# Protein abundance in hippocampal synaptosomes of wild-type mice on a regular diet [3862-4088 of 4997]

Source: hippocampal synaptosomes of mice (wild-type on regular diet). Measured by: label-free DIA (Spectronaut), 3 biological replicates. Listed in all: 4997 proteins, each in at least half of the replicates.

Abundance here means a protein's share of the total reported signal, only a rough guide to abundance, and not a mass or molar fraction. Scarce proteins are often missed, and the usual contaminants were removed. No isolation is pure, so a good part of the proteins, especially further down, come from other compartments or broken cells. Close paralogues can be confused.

Aif1 – Allograft inflammatory factor 1 | 8.9 ppm, annotated in: cytoplasm and cytoskeleton
Rufy2 – RUN and FYVE domain-containing protein 2 | 8.9 ppm, annotated in: nucleus
Cdh20 – Cadherin-20 | 8.9 ppm, annotated in: cell membrane
Prag1 – Inactive tyrosine-protein kinase PRAG1 | 8.9 ppm, annotated in: cytoplasm and nucleus
Mical1 – [F-actin]-monooxygenase MICAL1 | 8.9 ppm, annotated in: cytoplasm and cytoskeleton
Hace1 – E3 ubiquitin-protein ligase HACE1 | 8.9 ppm, annotated in: Golgi and cytoplasm
Ubap1 – Ubiquitin-associated protein 1 | 8.8 ppm, annotated in: cytoplasm and cytosol
Stx4 – Syntaxin-4 | 8.8 ppm, annotated in: cell membrane and cell projection
Akap1 – A-kinase anchor protein 1, mitochondrial | 8.8 ppm, annotated in: mitochondrion and endoplasmic reticulum
Dnal1 – Dynein axonemal light chain 1 | 8.8 ppm, annotated in: cytoplasm and cytoskeleton
Erbb4 – Receptor tyrosine-protein kinase erbB-4 | 8.8 ppm, annotated in: cell membrane and nucleus
Mrpl37 – Large ribosomal subunit protein mL37 | 8.8 ppm, annotated in: mitochondrion
Dner – Delta and Notch-like epidermal growth factor-related receptor | 8.8 ppm, annotated in: cell membrane
Tmem50b – Transmembrane protein 50B | 8.8 ppm, annotated in: endoplasmic reticulum and Golgi
Uqcc1 – Ubiquinol-cytochrome c reductase complex assembly factor 1 | 8.8 ppm, annotated in: mitochondrion and cytoplasmic vesicle
Kcnh1 – Voltage-gated delayed rectifier potassium channel KCNH1 | 8.8 ppm, annotated in: cell membrane and nucleus
Nap1l5 – Nucleosome assembly protein 1-like 5 | 8.8 ppm, annotated in: nucleus
Mycbp2 – E3 ubiquitin-protein ligase MYCBP2 | 8.8 ppm, annotated in: nucleus and cell projection
Pard6a – Partitioning defective 6 homolog alpha | 8.8 ppm, annotated in: cytoplasm and cell membrane
Frs3 – Fibroblast growth factor receptor substrate 3 | 8.8 ppm, annotated in: membrane
Nsdhl – Sterol-4-alpha-carboxylate 3-dehydrogenase, decarboxylating | 8.8 ppm, annotated in: endoplasmic reticulum and lipid droplet
Srprb – Signal recognition particle receptor subunit beta | 8.8 ppm, annotated in: endoplasmic reticulum
Tspyl4 – Testis-specific Y-encoded-like protein 4 | 8.8 ppm
Prnp – Major prion protein | 8.8 ppm, annotated in: cell membrane and Golgi
Mertk – Tyrosine-protein kinase Mer | 8.8 ppm, annotated in: cell membrane
Slc25a19 – Mitochondrial thiamine pyrophosphate carrier | 8.8 ppm, annotated in: mitochondrion
Eif5b – Eukaryotic translation initiation factor 5B | 8.8 ppm, annotated in: cytoplasm
Zpr1 – Zinc finger protein ZPR1 | 8.7 ppm, annotated in: nucleus and cytoplasm
Kdsr – 3-ketodihydrosphingosine reductase | 8.7 ppm, annotated in: endoplasmic reticulum
Sorcs1 – VPS10 domain-containing receptor SorCS1 | 8.7 ppm, annotated in: membrane
Wwc1 – Protein KIBRA | 8.7 ppm, annotated in: cytoplasm and perinuclear region
Iars1 – Isoleucine--tRNA ligase, cytoplasmic | 8.7 ppm, annotated in: cytoplasm and cytosol
Ulk1 – Serine/threonine-protein kinase ULK1 | 8.7 ppm, annotated in: cytoplasm and cytosol
Cdh9 – Cadherin-9 | 8.7 ppm, annotated in: cell membrane
Dpm1 – Dolichol-phosphate mannosyltransferase subunit 1 | 8.7 ppm, annotated in: endoplasmic reticulum
Tango2 – Transport and Golgi organization 2 homolog | 8.7 ppm, annotated in: cytoplasm and mitochondrion
Galnt16 – Polypeptide N-acetylgalactosaminyltransferase 16 | 8.7 ppm, annotated in: Golgi
Grk6 – G protein-coupled receptor kinase 6 | 8.7 ppm, annotated in: membrane
Panx2 – Pannexin-2 | 8.7 ppm, annotated in: cell membrane and Golgi
Coq8a – Atypical kinase COQ8A, mitochondrial | 8.7 ppm, annotated in: mitochondrion
Mapk8ip1 – C-Jun-amino-terminal kinase-interacting protein 1 | 8.7 ppm, annotated in: cytoplasm and perinuclear region
Dcxr – L-xylulose reductase | 8.7 ppm, annotated in: membrane and apical cell membrane
Rhobtb2 – Rho-related BTB domain-containing protein 2 | 8.7 ppm
Emc10 – ER membrane protein complex subunit 10 | 8.6 ppm, annotated in: secreted and endoplasmic reticulum
Ppp1r3f – Protein phosphatase 1 regulatory subunit 3F | 8.6 ppm, annotated in: membrane
Ldhd – Probable D-lactate dehydrogenase, mitochondrial | 8.6 ppm, annotated in: mitochondrion
Cnst – Consortin | 8.6 ppm, annotated in: cell membrane and Golgi
Lactb2 – Endoribonuclease LACTB2 | 8.6 ppm, annotated in: mitochondrion
Mast3 – Microtubule-associated serine/threonine-protein kinase 3 | 8.6 ppm, annotated in: cytoplasm
Trak1 – Trafficking kinesin-binding protein 1 | 8.6 ppm, annotated in: cytoplasm and nucleus
As3mt – Arsenite methyltransferase | 8.6 ppm, annotated in: cytoplasm and cytosol
Wnk3 – Serine/threonine-protein kinase WNK3 | 8.6 ppm, annotated in: cytoplasm
Srp68 – Signal recognition particle subunit SRP68 | 8.5 ppm, annotated in: cytoplasm and nucleus
Golga7 – Golgin subfamily A member 7 | 8.5 ppm, annotated in: Golgi
Serpinb1a – Leukocyte elastase inhibitor A | 8.5 ppm, annotated in: secreted and cytoplasm
Commd6 – COMM domain-containing protein 6 | 8.5 ppm, annotated in: nucleus and cytoplasm
Mrpl10 – Large ribosomal subunit protein uL10m | 8.5 ppm, annotated in: mitochondrion
Cds1 – Phosphatidate cytidylyltransferase 1 | 8.5 ppm, annotated in: endoplasmic reticulum
Kcnab1 – Voltage-gated potassium channel subunit beta-1 | 8.5 ppm, annotated in: cytoplasm and membrane
Akt2 – RAC-beta serine/threonine-protein kinase | 8.5 ppm, annotated in: cytoplasm and nucleus
Gstm7 – Glutathione S-transferase Mu 7 | 8.4 ppm, annotated in: cytoplasm
Limd2 – LIM domain-containing protein 2 | 8.4 ppm, annotated in: cytoplasm and nucleus
Sts – Steryl-sulfatase | 8.4 ppm, annotated in: microsome membrane and endoplasmic reticulum
Tardbp – TAR DNA-binding protein 43 | 8.4 ppm, annotated in: nucleus and cytoplasm
Ppp1r3g – Protein phosphatase 1 regulatory subunit 3G | 8.4 ppm
Eif3a – Eukaryotic translation initiation factor 3 subunit A | 8.4 ppm, annotated in: cytoplasm and cytoskeleton
Arhgap12 – Rho GTPase-activating protein 12 | 8.4 ppm
Borcs5 – BLOC-1-related complex subunit 5 | 8.4 ppm, annotated in: lysosome
Kpna4 – Importin subunit alpha-3 | 8.4 ppm, annotated in: cytoplasm and nucleus
Cdh8 – Cadherin-8 | 8.4 ppm, annotated in: cell membrane
Kcnh7 – Voltage-gated inwardly rectifying potassium channel KCNH7 | 8.4 ppm, annotated in: cell membrane
Napepld – N-acyl-phosphatidylethanolamine-hydrolyzing phospholipase D | 8.4 ppm, annotated in: Golgi and early endosome membrane
Grm8 – Metabotropic glutamate receptor 8 | 8.4 ppm, annotated in: cell membrane
Fam98a – Protein FAM98A | 8.4 ppm
Dusp28 – Dual specificity phosphatase 28 | 8.4 ppm
Chchd5 – Coiled-coil-helix-coiled-coil-helix domain-containing protein 5 | 8.3 ppm, annotated in: mitochondrion
Ngly1 – Peptide-N(4)-(N-acetyl-beta-glucosaminyl)asparagine amidase | 8.3 ppm, annotated in: cytoplasm
Uap1 – UDP-N-acetylhexosamine pyrophosphorylase | 8.3 ppm, annotated in: cytoplasm and cytosol
Mt-Cyb – Cytochrome b | 8.3 ppm, annotated in: mitochondrion
Plekhb1 – Pleckstrin homology domain-containing family B member 1 | 8.3 ppm, annotated in: membrane and cytoplasm
Pex11b – Peroxisomal membrane protein 11B | 8.3 ppm, annotated in: peroxisome
Cblb – E3 ubiquitin-protein ligase CBL-B | 8.3 ppm, annotated in: cytoplasm
Ubqln4 – Ubiquilin-4 | 8.3 ppm, annotated in: nucleus and cytoplasm
Iah1 – Isoamyl acetate-hydrolyzing esterase 1 homolog | 8.3 ppm
Amot – Angiomotin | 8.3 ppm, annotated in: cell junction and tight junction
Sdf2 – Stromal cell-derived factor 2 | 8.3 ppm, annotated in: secreted
Trmt10c – tRNA methyltransferase 10 homolog C | 8.3 ppm, annotated in: mitochondrion
Pcyox1l – Prenylcysteine oxidase 1-like | 8.2 ppm, annotated in: secreted
Prdx4 – Peroxiredoxin-4 | 8.2 ppm, annotated in: cytoplasm and endoplasmic reticulum
Inppl1 – Phosphatidylinositol 3,4,5-trisphosphate 5-phosphatase 2 | 8.2 ppm, annotated in: cytoplasm and cytosol
Phlda1 – Pleckstrin homology-like domain family A member 1 | 8.2 ppm, annotated in: cytoplasm and cytoplasmic vesicle
Dpp7 – Dipeptidyl peptidase 2 | 8.2 ppm, annotated in: lysosome and cytoplasmic vesicle
Rabgap1l – Rab GTPase-activating protein 1-like | 8.2 ppm, annotated in: early endosome and Golgi
Abca5 – Cholesterol transporter ABCA5 | 8.2 ppm, annotated in: Golgi and lysosome
Lrsam1 – E3 ubiquitin-protein ligase LRSAM1 | 8.2 ppm, annotated in: cytoplasm
Ulk3 – Serine/threonine-protein kinase ULK3 | 8.2 ppm, annotated in: cytoplasm
Chchd7 – Coiled-coil-helix-coiled-coil-helix domain-containing protein 7 | 8.2 ppm, annotated in: mitochondrion
Irgm1 – Immunity-related GTPase family M protein 1 | 8.2 ppm, annotated in: Golgi and cell membrane
Gan – Gigaxonin | 8.2 ppm, annotated in: cytoplasm and cytoskeleton
Gjc2 – Gap junction gamma-2 protein | 8.2 ppm, annotated in: cell membrane and cell junction
Psme2 – Proteasome activator complex subunit 2 | 8.2 ppm
Htr1a – 5-hydroxytryptamine receptor 1A | 8.2 ppm, annotated in: cell membrane and cell projection
Copb1 – Coatomer subunit beta | 8.2 ppm, annotated in: cytoplasm and Golgi
Sec23b – Protein transport protein Sec23B | 8.2 ppm, annotated in: cytoplasmic vesicle and copii-coated vesicle membrane
Ddx5 – Probable ATP-dependent RNA helicase DDX5 | 8.2 ppm, annotated in: nucleus and nucleolus
Usp11 – Ubiquitin carboxyl-terminal hydrolase 11 | 8.2 ppm, annotated in: nucleus and cytoplasm
Mcf2l – Guanine nucleotide exchange factor DBS | 8.1 ppm, annotated in: cytoplasm and cell membrane
Gopc – Golgi-associated PDZ and coiled-coil motif-containing protein | 8.1 ppm, annotated in: cytoplasm and Golgi
Tubgcp3 – Gamma-tubulin complex component 3 | 8.1 ppm, annotated in: cytoplasm and cytoskeleton
Nrip2 – Nuclear receptor-interacting protein 2 | 8.1 ppm, annotated in: nucleus
Gfra1 – GDNF family receptor alpha-1 | 8.1 ppm, annotated in: cell membrane and Golgi
Pex3 – Peroxisomal biogenesis factor 3 | 8.1 ppm, annotated in: peroxisome
Qtrt1 – Queuine tRNA-ribosyltransferase catalytic subunit 1 | 8.1 ppm, annotated in: cytoplasm and mitochondrion
Xkr7 – XK-related protein 7 | 8.1 ppm, annotated in: cell membrane
Ube2q1 – Ubiquitin-conjugating enzyme E2 Q1 | 8.1 ppm, annotated in: nucleus and cell projection
Lima1 – LIM domain and actin-binding protein 1 | 8.1 ppm, annotated in: cytoplasm and cell junction
Dnajc3 – DnaJ homolog subfamily C member 3 | 8 ppm, annotated in: endoplasmic reticulum
Prepl – Prolyl endopeptidase-like | 8 ppm, annotated in: cytoplasm and cytosol
Ap3b1 – AP-3 complex subunit beta-1 | 8 ppm, annotated in: cytoplasmic vesicle and clathrin-coated vesicle membrane
Ttr – Transthyretin | 8 ppm, annotated in: secreted
Tdrp – Testis development-related protein | 8 ppm, annotated in: nucleus and cytoplasm
Glrx2 – Glutaredoxin-2, mitochondrial | 8 ppm, annotated in: mitochondrion and nucleus
Moxd1 – DBH-like monooxygenase protein 1 | 8 ppm, annotated in: endoplasmic reticulum
Cbs – Cystathionine beta-synthase | 8 ppm, annotated in: cytoplasm and nucleus
Brinp3 – BMP/retinoic acid-inducible neural-specific protein 3 | 8 ppm, annotated in: secreted and mitochondrion
Slc7a2 – Cationic amino acid transporter 2 | 8 ppm, annotated in: cell membrane
Rps6kb1 – Ribosomal protein S6 kinase beta-1 | 8 ppm, annotated in: cytoplasm and synapse
Fgd1 – FYVE, RhoGEF and PH domain-containing protein 1 | 8 ppm, annotated in: cytoplasm and cell projection
Eif3c – Eukaryotic translation initiation factor 3 subunit C | 8 ppm, annotated in: cytoplasm
Hnrnph2 – Heterogeneous nuclear ribonucleoprotein H2 | 8 ppm, annotated in: nucleus and nucleoplasm
Fbxl4 – F-box/LRR-repeat protein 4 | 8 ppm, annotated in: cytoplasm and nucleus
Asic1 – Acid-sensing ion channel 1 | 8 ppm, annotated in: cell membrane and postsynaptic cell membrane
Tubg2 – Tubulin gamma-2 chain | 7.9 ppm, annotated in: cytoplasm and cytoskeleton
Ace – Angiotensin-converting enzyme | 7.9 ppm, annotated in: cell membrane and cytoplasm
Cpeb3 – Cytoplasmic polyadenylation element-binding protein 3 | 7.9 ppm, annotated in: cytoplasm and nucleus
Jam2 – Junctional adhesion molecule B | 7.9 ppm, annotated in: cell membrane and cell junction
Dph1 – 2-(3-amino-3-carboxypropyl)histidine synthase subunit 1 | 7.9 ppm, annotated in: nucleus and cytoplasm
Cpne8 – Copine-8 | 7.9 ppm
Lgi3 – Leucine-rich repeat LGI family member 3 | 7.9 ppm, annotated in: secreted and cytoplasmic vesicle
Afg3l1 – Mitochondrial inner membrane m-AAA protease component AFG3L1 | 7.9 ppm, annotated in: mitochondrion
Mmp17 – Matrix metalloproteinase-17 | 7.9 ppm, annotated in: cell membrane and secreted
Bod1 – Biorientation of chromosomes in cell division protein 1 | 7.9 ppm, annotated in: cytoplasm and cytoskeleton
Pmvk – Phosphomevalonate kinase | 7.9 ppm, annotated in: cytoplasm and cytosol
Igfbp5 – Insulin-like growth factor-binding protein 5 | 7.9 ppm, annotated in: secreted and cytoplasm
Arap2 – Arf-GAP with Rho-GAP domain, ANK repeat and PH domain-containing protein 2 | 7.9 ppm, annotated in: cytoplasm
Ppp2r2c – Serine/threonine-protein phosphatase 2A 55 kDa regulatory subunit B gamma isoform | 7.9 ppm
Sh3bp1 – SH3 domain-binding protein 1 | 7.9 ppm, annotated in: cell projection and cell junction
Trim46 – Tripartite motif-containing protein 46 | 7.8 ppm, annotated in: cell projection and axon
Chrm3 – Muscarinic acetylcholine receptor M3 | 7.8 ppm, annotated in: cell membrane and postsynaptic cell membrane
Mon1a – Vacuolar fusion protein MON1 homolog A | 7.8 ppm
Ikbkg – NF-kappa-B essential modulator | 7.8 ppm, annotated in: cytoplasm and nucleus
Cpeb2 – Cytoplasmic polyadenylation element-binding protein 2 | 7.8 ppm, annotated in: cytoplasm
Mrps6 – Small ribosomal subunit protein bS6m | 7.8 ppm, annotated in: mitochondrion
Nrdc – Nardilysin | 7.8 ppm, annotated in: mitochondrion and cell projection
Pla2g15 – Lysosomal phospholipase A and acyltransferase | 7.8 ppm, annotated in: secreted and lysosome
Hspa13 – Heat shock 70 kDa protein 13 | 7.8 ppm, annotated in: microsome and endoplasmic reticulum
Khsrp – Far upstream element-binding protein 2 | 7.8 ppm, annotated in: nucleus and cytoplasm
Pars2 – Probable proline--tRNA ligase, mitochondrial | 7.8 ppm, annotated in: mitochondrion
Pikfyve – 1-phosphatidylinositol 3-phosphate 5-kinase | 7.7 ppm, annotated in: endosome membrane and early endosome membrane
Ptdss1 – Phosphatidylserine synthase 1 | 7.7 ppm, annotated in: endoplasmic reticulum
Epg5 – Ectopic P granules protein 5 homolog | 7.7 ppm, annotated in: cytoplasm and perinuclear region
Btbd10 – BTB/POZ domain-containing protein 10 | 7.7 ppm, annotated in: nucleus and cytoplasm
Abcb10 – ATP-binding cassette sub-family B member 10, mitochondrial | 7.7 ppm, annotated in: mitochondrion
Mdga1 – MAM domain-containing glycosylphosphatidylinositol anchor protein 1 | 7.7 ppm, annotated in: cell membrane
Pik3r2 – Phosphatidylinositol 3-kinase regulatory subunit beta | 7.7 ppm
Rpl37a – Large ribosomal subunit protein eL43 | 7.7 ppm, annotated in: cytoplasm
Gpt2 – Alanine aminotransferase 2 | 7.7 ppm
Lrfn5 – Leucine-rich repeat and fibronectin type-III domain-containing protein 5 | 7.7 ppm, annotated in: membrane
Reep5 – Receptor expression-enhancing protein 5 | 7.7 ppm, annotated in: endoplasmic reticulum and sarcoplasmic reticulum membrane
D3Ertd751e – UPF0462 protein C4orf33 homolog | 7.7 ppm
Rmc1 – Regulator of MON1-CCZ1 complex | 7.7 ppm, annotated in: lysosome and late endosome membrane
Qars1 – Glutamine--tRNA ligase | 7.7 ppm, annotated in: cytoplasm and cytosol
Slc6a3 – Sodium-dependent dopamine transporter | 7.6 ppm, annotated in: cell membrane and cell projection
Rgs10 – Regulator of G-protein signaling 10 | 7.6 ppm, annotated in: cytoplasm and cytosol
Ptpmt1 – Phosphatidylglycerophosphatase and protein-tyrosine phosphatase 1 | 7.6 ppm, annotated in: mitochondrion
Smg7 – Nonsense-mediated mRNA decay factor SMG7 | 7.6 ppm, annotated in: cytoplasm and nucleus
Shtn1 – Shootin-1 | 7.6 ppm, annotated in: perikaryon and cell projection
Cert1 – Ceramide transfer protein | 7.6 ppm, annotated in: cytoplasm and Golgi
Glra3 – Glycine receptor subunit alpha-3 | 7.6 ppm, annotated in: postsynaptic cell membrane and synapse
Tmed2 – Transmembrane emp24 domain-containing protein 2 | 7.6 ppm, annotated in: cytoplasmic vesicle membrane and cytoplasmic vesicle
Pla2g7 – Platelet-activating factor acetylhydrolase | 7.6 ppm, annotated in: secreted and extracellular space
Abcf1 – ATP-binding cassette sub-family F member 1 | 7.6 ppm, annotated in: cytoplasm and nucleus
Nucb2 – Nucleobindin-2 | 7.6 ppm, annotated in: cytoplasm and perikaryon
Ntmt1 – N-terminal Xaa-Pro-Lys N-methyltransferase 1 | 7.6 ppm, annotated in: nucleus
Commd1 – COMM domain-containing protein 1 | 7.6 ppm, annotated in: nucleus and cytoplasm
Rbm3 – RNA-binding protein 3 | 7.5 ppm, annotated in: nucleus and cytoplasm
Gng5 – Guanine nucleotide-binding protein G(I)/G(S)/G(O) subunit gamma-5 | 7.5 ppm, annotated in: cell membrane
Enpp5 – Ectonucleotide pyrophosphatase/phosphodiesterase family member 5 | 7.5 ppm, annotated in: secreted and membrane
Snx14 – Sorting nexin-14 | 7.5 ppm, annotated in: lysosome and late endosome membrane
Pigk – GPI-anchor transamidase | 7.5 ppm, annotated in: endoplasmic reticulum
Lyn – Tyrosine-protein kinase Lyn | 7.5 ppm, annotated in: cell membrane and nucleus
Cdk14 – Cyclin-dependent kinase 14 | 7.5 ppm, annotated in: cell membrane and cytoplasm
Mobp – Myelin-associated oligodendrocyte basic protein | 7.5 ppm, annotated in: cytoplasm and perinuclear region
Crhbp – Corticotropin-releasing factor-binding protein | 7.5 ppm, annotated in: secreted
Zw10 – Centromere/kinetochore protein zw10 homolog | 7.5 ppm, annotated in: cytoplasm and endoplasmic reticulum
Serpine2 – Glia-derived nexin | 7.5 ppm, annotated in: secreted and extracellular space
Mrpl23 – Large ribosomal subunit protein uL23m | 7.5 ppm, annotated in: mitochondrion
Kcnh3 – Voltage-gated inwardly rectifying potassium channel KCNH3 | 7.5 ppm, annotated in: cell membrane
Pex6 – Peroxisomal ATPase PEX6 | 7.5 ppm, annotated in: cytoplasm and cytosol
Gatb – Glutamyl-tRNA(Gln) amidotransferase subunit B, mitochondrial | 7.5 ppm, annotated in: mitochondrion
Jakmip3 – Janus kinase and microtubule-interacting protein 3 | 7.5 ppm, annotated in: Golgi
Ufsp1 – Ufm1-specific protease 1 | 7.5 ppm, annotated in: cytoplasm and cytosol
Prrc2c – Protein PRRC2C | 7.5 ppm, annotated in: cytoplasm and stress granule
Cracd – Capping protein-inhibiting regulator of actin dynamics | 7.4 ppm, annotated in: cytoplasm and cytosol
Gale – UDP-glucose 4-epimerase | 7.4 ppm
Erlec1 – Endoplasmic reticulum lectin 1 | 7.4 ppm, annotated in: endoplasmic reticulum
Galk1 – Galactokinase | 7.4 ppm
Egln1 – Egl nine homolog 1 | 7.4 ppm, annotated in: cytoplasm and nucleus
G3bp1 – Ras GTPase-activating protein-binding protein 1 | 7.4 ppm, annotated in: cytoplasm and cytosol
Keap1 – Kelch-like ECH-associated protein 1 | 7.4 ppm, annotated in: cytoplasm and nucleus
Mrpl18 – Large ribosomal subunit protein uL18m | 7.4 ppm, annotated in: mitochondrion
Tab1 – TGF-beta-activated kinase 1 and MAP3K7-binding protein 1 | 7.4 ppm, annotated in: cytoplasm and cytosol
Mlst8 – Target of rapamycin complex subunit LST8 | 7.4 ppm, annotated in: lysosome and cytoplasm
Ptrhd1 – Putative peptidyl-tRNA hydrolase PTRHD1 | 7.4 ppm
Cox20 – Cytochrome c oxidase assembly protein COX20, mitochondrial | 7.4 ppm, annotated in: mitochondrion
Mt3 – Metallothionein-3 | 7.3 ppm
B4galnt1 – Beta-1,4 N-acetylgalactosaminyltransferase 1 | 7.3 ppm, annotated in: Golgi
Cdc37l1 – Hsp90 co-chaperone Cdc37-like 1 | 7.3 ppm, annotated in: cytoplasm
Ston2 – Stonin-2 | 7.3 ppm, annotated in: cytoplasm and membrane
Bpgm – Bisphosphoglycerate mutase | 7.3 ppm
Lrrfip1 – Leucine-rich repeat flightless-interacting protein 1 | 7.3 ppm, annotated in: nucleus and cytoplasm
R3hdm2 – R3H domain-containing protein 2 | 7.3 ppm, annotated in: nucleus
Bzw1 – eIF5-mimic protein 2 | 7.3 ppm
Cobl – Protein cordon-bleu | 7.3 ppm, annotated in: cell membrane and cytoplasm
Epha5 – Ephrin type-A receptor 5 | 7.3 ppm, annotated in: cell membrane and cell projection
Cpne3 – Copine-3 | 7.3 ppm, annotated in: nucleus and cytoplasm
Snf8 – Vacuolar-sorting protein SNF8 | 7.3 ppm, annotated in: cytoplasm and endosome membrane